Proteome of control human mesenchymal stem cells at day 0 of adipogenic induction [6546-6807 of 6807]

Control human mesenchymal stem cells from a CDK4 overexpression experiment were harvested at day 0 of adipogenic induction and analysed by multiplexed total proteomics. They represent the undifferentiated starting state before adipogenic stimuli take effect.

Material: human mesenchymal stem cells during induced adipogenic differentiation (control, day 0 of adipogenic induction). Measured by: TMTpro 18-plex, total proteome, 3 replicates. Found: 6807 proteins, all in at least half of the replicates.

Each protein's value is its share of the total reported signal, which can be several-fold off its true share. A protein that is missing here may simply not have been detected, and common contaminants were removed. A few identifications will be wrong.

gene name	description	amount (ppm)
CCN4	CCN family member 4	7
TAOK1	Serine/threonine-protein kinase TAO1	7
ELMO1	Engulfment and cell motility protein 1	6.9
KLHL8	Kelch-like protein 8	6.9
HDDC2	5'-deoxynucleotidase HDDC2	6.9
PCIF1	mRNA (2'-O-methyladenosine-N(6)-)-methyltransferase	6.9
ZYG11B	Protein zyg-11 homolog B	6.9
MB21D2	Nucleotidyltransferase MB21D2	6.9
PDPK1	3-phosphoinositide-dependent protein kinase 1	6.9
MYH7	Myosin-7	6.8
OSBP2	Oxysterol-binding protein 2	6.8
GPS2	G protein pathway suppressor 2	6.8
COQ6	Ubiquinone biosynthesis monooxygenase COQ6, mitochondrial	6.8
HEG1	Protein HEG homolog 1	6.8
RPL37AP8	Putative ribosomal protein eL43-like	6.8
CAP2	Adenylyl cyclase-associated protein 2	6.7
SMPD2	Sphingomyelin phosphodiesterase 2	6.7
ABHD5	1-acylglycerol-3-phosphate O-acyltransferase ABHD5	6.7
ACTA1	Actin, alpha skeletal muscle	6.7
RPS6KB1	Ribosomal protein S6 kinase beta-1	6.7
AAGAB	Alpha- and gamma-adaptin-binding protein p34	6.7
ZNF385A	Zinc finger protein 385A	6.6
GMIP	GEM-interacting protein	6.6
TBC1D22A	TBC1 domain family member 22A	6.6
LIMS2	LIM and senescent cell antigen-like-containing domain protein 2	6.6
TMCC1	Transmembrane and coiled-coil domains protein 1	6.6
MYO1A	Unconventional myosin-Ia	6.6
TMEM260	Protein O-mannosyl-transferase TMEM260	6.5
SIK3	Serine/threonine-protein kinase SIK3	6.5
TRUB1	Pseudouridylate synthase TRUB1	6.5
APBA3	Amyloid-beta A4 precursor protein-binding family A member 3	6.5
SOCS6	Suppressor of cytokine signaling 6	6.5
SCLT1	Sodium channel and clathrin linker 1	6.5
CRACR2A	EF-hand calcium-binding domain-containing protein 4B	6.5
ATG9A	Autophagy-related protein 9A	6.5
RAB9B	Ras-related protein Rab-9B	6.4
DPY19L4	Probable C-mannosyltransferase DPY19L4	6.4
YTHDF3	YTH domain-containing family protein 3	6.4
MTFMT	Methionyl-tRNA formyltransferase, mitochondrial	6.4
FBXW8	F-box/WD repeat-containing protein 8	6.4
SGIP1	SH3-containing GRB2-like protein 3-interacting protein 1	6.4
HDHD3	Haloacid dehalogenase-like hydrolase domain-containing protein 3	6.4
PCDHGB5	Protocadherin gamma-B5	6.4
PPP1R16A	Protein phosphatase 1 regulatory subunit 16A	6.3
WDFY2	WD repeat and FYVE domain-containing protein 2	6.3
SLC25A25	Mitochondrial adenyl nucleotide antiporter SLC25A25	6.2
TOPORS	E3 ubiquitin-protein ligase Topors	6.2
SETD7	Histone-lysine N-methyltransferase SETD7	6.2
H1-6	Histone H1t	6.2
POP5	Ribonuclease P/MRP protein subunit POP5	6.2
KIF3A	Kinesin-like protein KIF3A	6.2
AKR1C1	Aldo-keto reductase family 1 member C1	6.2
PANK2	Pantothenate kinase 2, mitochondrial	6.2
KRT19	Keratin, type I cytoskeletal 19	6.2
COL2A1	Collagen alpha-1(II) chain	6.2
BTRC	F-box/WD repeat-containing protein 1A	6.2
RHOQ	Rho-related GTP-binding protein RhoQ	6.2
CLGN	Calmegin	6.1
BECN1	Beclin-1	6.1
SSX2IP	Afadin- and alpha-actinin-binding protein	6.1
ZHX1	Zinc fingers and homeoboxes protein 1	6.1
TAF3	Transcription initiation factor TFIID subunit 3	6
AGGF1	Angiogenic factor with G patch and FHA domains 1	6
TTC5	Tetratricopeptide repeat protein 5	6
PDCL	Phosducin-like protein	5.9
ST6GALNAC4	Alpha-N-acetyl-neuraminyl-2,3-beta-galactosyl-1,3-N-acetyl-galactosaminide alpha-2,6-sialyltransferase	5.9
TCTN2	Tectonic-2	5.9
GASK1B	Golgi-associated kinase 1B	5.9
EIF1AD	Probable RNA-binding protein EIF1AD	5.9
PDCD2L	Programmed cell death protein 2-like	5.9
DROSHA	Ribonuclease 3	5.9
CELF2	CUGBP Elav-like family member 2	5.9
FBXL15	F-box/LRR-repeat protein 15	5.8
PIAS3	E3 SUMO-protein ligase PIAS3	5.8
TONSL	Tonsoku-like protein	5.7
TDRKH	Tudor and KH domain-containing protein	5.7
FKBP1C	Peptidyl-prolyl cis-trans isomerase FKBP1C	5.7
APOBEC3D	DNA dC->dU-editing enzyme APOBEC-3D	5.7
TOR2A	Torsin-2A	5.6
PRKAR2B	cAMP-dependent protein kinase type II-beta regulatory subunit	5.6
XYLB	Xylulose kinase	5.6
TBC1D17	TBC1 domain family member 17	5.6
FGFR2	Fibroblast growth factor receptor 2	5.6
SMAD2	Mothers against decapentaplegic homolog 2	5.5
RGPD8	RANBP2-like and GRIP domain-containing protein 8	5.5
ANKRD46	Ankyrin repeat domain-containing protein 46	5.5
CYRIA	CYFIP-related Rac1 interactor A	5.4
SLC12A5	Solute carrier family 12 member 5	5.4
PCDHGA4	Protocadherin gamma-A4	5.4
ZFAND2B	AN1-type zinc finger protein 2B	5.4
GLB1L	Beta-galactosidase-1-like protein	5.4
IL1RAP	Interleukin-1 receptor accessory protein	5.4
DPYSL4	Dihydropyrimidinase-related protein 4	5.4
PTPRG	Receptor-type tyrosine-protein phosphatase gamma	5.4
PRKD1	Serine/threonine-protein kinase D1	5.4
FIGNL1	Fidgetin-like protein 1	5.3
MOB4	MOB-like protein phocein	5.3
PLXND1	Plexin-D1	5.2
HLA-H	Putative HLA class I histocompatibility antigen, alpha chain H	5.2
PARD3B	Partitioning defective 3 homolog B	5.2
MTCL2	Microtubule cross-linking factor 2	5.2
BCL7C	B-cell CLL/lymphoma 7 protein family member C	5.1
SLC25A36	Solute carrier family 25 member 36	5.1
AKTIP	AKT-interacting protein	5
DNAAF5	Dynein axonemal assembly factor 5	5
TRIM59	Tripartite motif-containing protein 59	5
UBAC2	Ubiquitin-associated domain-containing protein 2	5
ZNF701	Zinc finger protein 701	5
AP3M2	AP-3 complex subunit mu-2	5
CBLB	E3 ubiquitin-protein ligase CBL-B	4.9
PGAM2	Phosphoglycerate mutase 2	4.9
RCBTB2	RCC1 and BTB domain-containing protein 2	4.9
MYH3	Myosin-3	4.9
KLF6	Krueppel-like factor 6	4.9
UBTD2	Ubiquitin domain-containing protein 2	4.8
LDAH	Lipid droplet-associated hydrolase	4.8
TANGO6	Transport and Golgi organization protein 6 homolog	4.8
TARBP1	tRNA (guanosine(18)-2'-O)-methyltransferase TARBP1	4.8
C19orf47	Uncharacterized protein C19orf47	4.8
HSP90AB2P	Putative heat shock protein HSP 90-beta 2	4.7
PRC1	Protein regulator of cytokinesis 1	4.7
UQCC3	Ubiquinol-cytochrome-c reductase complex assembly factor 3	4.7
CBY1	Protein chibby homolog 1	4.7
B3GALNT2	UDP-GalNAc:beta-1,3-N-acetylgalactosaminyltransferase 2	4.7
PRKAR1B	cAMP-dependent protein kinase type I-beta regulatory subunit	4.7
WASF3	Actin-binding protein WASF3	4.7
MPC2	Mitochondrial pyruvate carrier 2	4.6
AHCYL2	Adenosylhomocysteinase 3	4.6
FASTKD3	FAST kinase domain-containing protein 3, mitochondrial	4.6
ZNRF2	E3 ubiquitin-protein ligase ZNRF2	4.6
NFKBIL1	NF-kappa-B inhibitor-like protein 1	4.6
VEZF1	Vascular endothelial zinc finger 1	4.5
NUDT16L1	Tudor-interacting repair regulator protein	4.5
COX6A1	Cytochrome c oxidase subunit 6A1, mitochondrial	4.5
AP5S1	AP-5 complex subunit sigma-1	4.5
USP20	Ubiquitin carboxyl-terminal hydrolase 20	4.5
MYC	Myc proto-oncogene protein	4.5
MT1L	Metallothionein-1L	4.5
MEIS1	Homeobox protein Meis1	4.5
HCFC2	Host cell factor 2	4.5
KDM5B	Lysine-specific demethylase 5B	4.4
GAREM1	GRB2-associated and regulator of MAPK protein 1	4.4
TANC1	Protein TANC1	4.4
MXD4	Max dimerization protein 4	4.4
ACSL6	Long-chain-fatty-acid--CoA ligase 6	4.3
ST3GAL1	CMP-N-acetylneuraminate-beta-galactosamide-alpha-2,3-sialyltransferase 1	4.3
ZNF770	Zinc finger protein 770	4.3
NABP1	SOSS complex subunit B2	4.3
KNTC1	Kinetochore-associated protein 1	4.3
PCDHGA11	Protocadherin gamma-A11	4.3
TCF4	Transcription factor 4	4.3
NEFM	Neurofilament medium polypeptide	4.3
MATN3	Matrilin-3	4.2
PATZ1	POZ-, AT hook-, and zinc finger-containing protein 1	4.2
MBNL2	Muscleblind-like protein 2	4.2
PLXNB1	Plexin-B1	4.2
ACTL6B	Actin-like protein 6B	4.1
ABL2	Tyrosine-protein kinase ABL2	4.1
DHX32	Putative pre-mRNA-splicing factor ATP-dependent RNA helicase DHX32	4.1
RPS27L	Ribosomal protein eS27-like	4
OFD1	Centriole and centriolar satellite protein OFD1	4
MMP15	Matrix metalloproteinase-15	4
TOE1	Target of EGR1 protein 1	3.9
ZNF397	Zinc finger protein 397	3.9
ARID3A	AT-rich interactive domain-containing protein 3A	3.9
MFAP3	Microfibril-associated glycoprotein 3	3.9
SETD1B	Histone-lysine N-methyltransferase SETD1B	3.9
FBXO11	F-box only protein 11	3.8
HS3ST2	Heparan sulfate glucosamine 3-O-sulfotransferase 2	3.8
CEP55	Centrosomal protein of 55 kDa	3.8
GAMT	Guanidinoacetate N-methyltransferase	3.8
RAD54L2	Helicase ARIP4	3.8
CYP19A1	Aromatase	3.8
WDR54	WD repeat-containing protein 54	3.8
SERPINF1	Pigment epithelium-derived factor	3.8
CREB3L1	Cyclic AMP-responsive element-binding protein 3-like protein 1	3.7
PYGM	Glycogen phosphorylase, muscle form	3.6
CCNY	Cyclin-Y	3.6
HOXB4	Homeobox protein Hox-B4	3.6
PRPF18	Pre-mRNA-splicing factor 18	3.6
TUBGCP6	Gamma-tubulin complex component 6	3.6
DCAF10	DDB1- and CUL4-associated factor 10	3.6
FBXO45	F-box/SPRY domain-containing protein 1	3.5
ZHX3	Zinc fingers and homeoboxes protein 3	3.5
ARHGEF10	Rho guanine nucleotide exchange factor 10	3.4
ACACB	Acetyl-CoA carboxylase 2	3.4
FBXW11	F-box/WD repeat-containing protein 11	3.4
SBNO2	Protein strawberry notch homolog 2	3.4
UBE2E1	Ubiquitin-conjugating enzyme E2 E1	3.4
DAGLA	Diacylglycerol lipase-alpha	3.4
PCDHGA7	Protocadherin gamma-A7	3.3
ABCD4	Lysosomal cobalamin transporter ABCD4	3.3
AGFG2	Arf-GAP domain and FG repeat-containing protein 2	3.3
PCDHGA2	Protocadherin gamma-A2	3.3
ZDHHC20	Palmitoyltransferase ZDHHC20	3.2
PXK	PX domain-containing protein kinase-like protein	3.2
MT1H	Metallothionein-1H	3.2
IBTK	Inhibitor of Bruton tyrosine kinase	3.2
SPIN3	Spindlin-3	3.2
ZFPM1	Zinc finger protein ZFPM1	3.2
MRTFA	Myocardin-related transcription factor A	3.1
SEC14L3	SEC14-like protein 3	3.1
BOD1	Biorientation of chromosomes in cell division protein 1	3.1
WDR41	WD repeat-containing protein 41	3.1
LIG4	DNA ligase 4	3
EEF1AKMT1	EEF1A lysine methyltransferase 1	3
HNRNPCL3	Heterogeneous nuclear ribonucleoprotein C-like 3	3
POMT1	Protein O-mannosyl-transferase 1	3
FXN	Frataxin, mitochondrial	3
RGP1	RAB6A-GEF complex partner protein 2	2.9
PLEKHF2	Pleckstrin homology domain-containing family F member 2	2.9
PJA2	E3 ubiquitin-protein ligase Praja-2	2.9
SRGAP3	SLIT-ROBO Rho GTPase-activating protein 3	2.8
KIF14	Kinesin-like protein KIF14	2.8
IL13RA1	Interleukin-13 receptor subunit alpha-1	2.8
CDK16	Cyclin-dependent kinase 16	2.7
TUBGCP5	Gamma-tubulin complex component 5	2.6
HHIPL1	HHIP-like protein 1	2.6
H2AJ	Histone H2A.J	2.4
TRAPPC3	Trafficking protein particle complex subunit 3	2.4
TNFAIP1	BTB/POZ domain-containing adapter for CUL3-mediated RhoA degradation protein 2	2.3
PITPNB	Phosphatidylinositol transfer protein beta isoform	2.3
PIK3CD	Phosphatidylinositol 4,5-bisphosphate 3-kinase catalytic subunit delta isoform	2.3
SLX4IP	Protein SLX4IP	2.3
PGAM4	Probable phosphoglycerate mutase 4	2.2
CARD16	Caspase recruitment domain-containing protein 16	2.2
POP4	Ribonuclease P protein subunit p29	2.2
MAPK12	Mitogen-activated protein kinase 12	2.1
DTNA	Dystrobrevin alpha	2.1
PBX2	Pre-B-cell leukemia transcription factor 2	2.1
RNF187	E3 ubiquitin-protein ligase RNF187	2
PECR	Peroxisomal trans-2-enoyl-CoA reductase	2
CDC20	Cell division cycle protein 20 homolog	1.9
ZNG1F	Zinc-regulated GTPase metalloprotein activator 1F	1.9
TPRN	Taperin	1.9
PPP2R5C	Serine/threonine-protein phosphatase 2A 56 kDa regulatory subunit gamma isoform	1.8
EPHA5	Ephrin type-A receptor 5	1.8
GSK3A	Glycogen synthase kinase-3 alpha	1.7
ACCS	1-aminocyclopropane-1-carboxylate synthase-like protein 1	1.7
C1orf50	Uncharacterized protein C1orf50	1.7
N4BP2	NEDD4-binding protein 2	1.7
PPP3CC	Serine/threonine-protein phosphatase 2B catalytic subunit gamma isoform	1.7
SRGAP2C	SLIT-ROBO Rho GTPase-activating protein 2C	1.6
VWA5A	von Willebrand factor A domain-containing protein 5A	1.6
PNPLA4	Patatin-like phospholipase domain-containing protein 4	1.5
ZC3H12A	Endoribonuclease ZC3H12A	1.5
HSP90AA5P	Putative heat shock protein HSP 90-alpha A5	1.5
H2AC18	Histone H2A type 2-A	1.4
ANKMY2	Ankyrin repeat and MYND domain-containing protein 2	1.4
SUGCT	Succinyl-CoA:glutarate CoA-transferase	1.4
MYPN	Myopalladin	1.3
GARRE1	Granule associated Rac and RHOG effector protein 1	1.2
FAT4	Protocadherin Fat 4	1.1
COPG2	Coatomer subunit gamma-2	1
PTPRD	Receptor-type tyrosine-protein phosphatase delta	1
GTF2H5	General transcription factor IIH subunit 5	0.96
ZNF121	Zinc finger protein 121	0.94
GID4	Glucose-induced degradation protein 4 homolog	0.93
REEP6	Receptor expression-enhancing protein 6	0.91
HSPA7	Putative heat shock 70 kDa protein 7	0.9
LRP5	Low-density lipoprotein receptor-related protein 5	0.77
VIPAS39	Spermatogenesis-defective protein 39 homolog	0.68